Caenorhabditis elegans CELE_F52B5.2 Protein kinase domain-containing protein

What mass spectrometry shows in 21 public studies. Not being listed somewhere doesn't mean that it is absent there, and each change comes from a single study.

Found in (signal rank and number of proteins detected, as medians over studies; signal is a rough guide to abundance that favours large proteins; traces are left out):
* embryo [rank 540 of 1900 (1 study)]
* whole body [rank 1100 of 4900 (6 studies, 550 to 2100)]
* whole animal [rank 1300 of 4700 (4 studies, 1100 to 1700)]
* whole organism [rank 1300 of 4500 (5 studies, 1100 to 2300)]
* young adult [rank 1500 of 5200 (2 studies, 1300 to 1700)]
* gonad [rank 1200 of 2700 (1 study)]

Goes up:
* single whole adult Caenorhabditis elegans worms | adult day 5 vs adult day 1 | 1.8-fold (n=11)
* insoluble fraction of lysate from non-synchronized hsp-17 deletion Caenorhabditis elegans heated at 37 °C | added Sip1 vs no added chaperone | 4.3-fold (n=4)
* whole adult C. elegans worms | day 15 vs day 1 of adulthood, wild type | 1.6-fold (n=4)

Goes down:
* soluble fraction of lysate from non-synchronized hsp-17 deletion Caenorhabditis elegans heated at 37 °C | added Sip1 vs no added chaperone | 1.9-fold (n=4)
* whole adult C. elegans worms | daf-2(e1370) vs wild type, both at day 15 of adulthood | 1.8-fold (n=4)

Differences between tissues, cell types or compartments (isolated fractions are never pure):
* Caenorhabditis elegans | gonad vs intestine, single-worm tissue | 3.1-fold lower (n=6)
* Caenorhabditis elegans | gonad vs intestine, tissue pooled from five worms | 6.4-fold higher (n=4)